**Bacteroides thetaiotaomicron BT_1391 (Bacterial outer membrane protein) [Q8A7Y3]**

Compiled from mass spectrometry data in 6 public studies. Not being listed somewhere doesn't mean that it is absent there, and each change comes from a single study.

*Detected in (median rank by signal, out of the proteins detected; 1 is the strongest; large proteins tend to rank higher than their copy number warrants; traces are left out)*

• cultured cells (Bacteroides thetaiotaomicron with Agathobacter rectalis)  no. 34 of 2000 (1 study)
• cultured cells  no. 86 of 1900 (4 studies, 32 to 190)

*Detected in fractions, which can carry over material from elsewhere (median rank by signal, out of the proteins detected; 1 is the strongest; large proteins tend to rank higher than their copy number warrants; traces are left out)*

• cultured cells, membranes  no. 35 of 3200 (1 study)
• cultured cells, outer membrane vesicles  no. 170 of 760 (1 study)

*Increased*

• glucose-6-phosphate dehydrogenase (BT1221) deletion vs wild type — outer membrane vesicles from cultures of Bacteroides thetaiotaomicron VPI-5482 — 3.4-fold (n=5)
• BT1221 (G6PDH) deletion vs wild type — whole cells of Bacteroides thetaiotaomicron VPI-5482 — 1.6-fold (n=6)